## Drosophila melanogaster Dmel\CG5068 (Protein phosphatase methylesterase 1)

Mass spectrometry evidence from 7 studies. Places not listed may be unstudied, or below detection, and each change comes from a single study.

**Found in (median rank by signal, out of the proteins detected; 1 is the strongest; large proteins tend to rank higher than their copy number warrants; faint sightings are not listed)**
  head; #1500 of 5300 (3 studies, 880 to 1900)
  prepupa; #2700 of 6900 (1 study)
  larva; #2400 of 5100 (2 studies, 1900 to 2900)
  testis; #3200 of 5700 (1 study)

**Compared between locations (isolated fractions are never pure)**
  Drosophila melanogaster; jump muscle vs flight muscle: 1.7× lower (n=2)